**Rattus norvegicus Triple functional domain protein (Trio)**

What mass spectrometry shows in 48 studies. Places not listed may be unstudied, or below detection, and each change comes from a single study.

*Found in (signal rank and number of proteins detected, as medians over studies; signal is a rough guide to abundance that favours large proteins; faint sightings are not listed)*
lateral septum: rank 320 of 3800 (1 study)
cortical neurons: rank 520 of 4700 (1 study)
neurointermediate lobe of pituitary: rank 1000 of 7400 (2 studies, 490 to 1500)
cerebellum molecular layer: rank 1100 of 5100 (1 study)
medial amygdala: rank 1200 of 4500 (1 study)
frontal cortex: rank 1400 of 5800 (2 studies, 300 to 2500)
hippocampus: rank 1300 of 4400 (9 studies, middle half 740 to 1300)
neocortex: rank 1100 of 3300 (1 study)
brain: rank 1200 of 3300 (6 studies, 430 to 2200)
nucleus accumbens: rank 1600 of 5900 (2 studies, 640 to 2600)
medial prefrontal cortex: rank 1400 of 4500 (1 study)
heart ventricle: rank 1000 of 2100 (1 study)
oligodendrocyte precursor cells: rank 1400 of 3400 (1 study)
spinal cord: rank 1900 of 5500 (4 studies, 1500 to 2800)
cerebellar white matter: rank 1700 of 4900 (1 study)
cultured neuronal cells: rank 2200 of 6300 (1 study)
cardiac fibroblasts: rank 1600 of 2800 (1 study)
INS-1 832/13 cells: rank 2000 of 3200 (1 study)
cardiomyocytes: rank 1900 of 3000 (1 study)
astrocytes: rank 2200 of 3700 (1 study)
cerebral cortex: rank 2300 of 3900 (1 study)
heart: rank 3000 of 6700 (1 study)
R28 cells: rank 2600 of 4200 (1 study)
bone marrow mesenchymal stromal cells: rank 3400 of 7300 (1 study)
INS-1E cells: rank 4400 of 10000 (1 study)
right ventricle: rank 3300 of 5300 (1 study)
heart primordium: rank 4000 of 7200 (1 study)
left ventricle: rank 3500 of 5400 (1 study)
right atrium: rank 3700 of 5700 (1 study)
primitive heart tube: rank 4100 of 7100 (1 study)
left atrium: rank 3900 of 5600 (1 study)
kidney: rank 5000 of 7600 (2 studies, 4700 to 5300)

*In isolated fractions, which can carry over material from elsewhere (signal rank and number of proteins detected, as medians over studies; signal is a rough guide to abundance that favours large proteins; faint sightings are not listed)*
cultured neurons, membranes: rank 120 of 2300 (1 study)
frontal cortex, synaptosomes: rank 280 of 6700 (1 study)
L6 myoblasts, membranes: rank 420 of 6200 (1 study)
hippocampus, synaptoneurosomes: rank 670 of 3800 (1 study)
prefrontal cortex, synaptosomes: rank 510 of 1800 (1 study)

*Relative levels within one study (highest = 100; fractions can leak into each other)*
brain 100, lung 26, kidney 17, testis 9
fractions of INS-1E cells: cytoplasm 100, nucleus 43, whole 43, membranes 24

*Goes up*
rat PC12 cells (total cell lysate) | ATG5 knockout vs wild type | 2.9x (n=3)

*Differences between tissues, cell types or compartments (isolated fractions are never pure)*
Rattus norvegicus INS-1E cells | cytoplasm vs total lysate | 1.7x higher (n=3)
Rattus norvegicus INS-1E cells | membrane fraction vs total lysate | 2.2x lower (n=3)
Rattus norvegicus | liver vs brain | 8.5x lower (n=8, technical repeats)

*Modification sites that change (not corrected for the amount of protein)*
S2428 phosphorylation (F1M0Z1): differentiated rat L6 myotubes | thapsigargin vs untreated | 2.3x higher (n=4)
S2428 phosphorylation (F1M0Z1): differentiated rat L6 myotubes | hyperosmotic stress vs untreated | 3.7x higher (n=3)
S2433 phosphorylation (F1M0Z1): differentiated rat L6 myotubes | aripiprazole vs untreated | 3.2x lower (n=4)
S2513 phosphorylation (F1M0Z1): differentiated rat L6 myotubes | hyperosmotic stress vs untreated | 1.8x lower (n=3)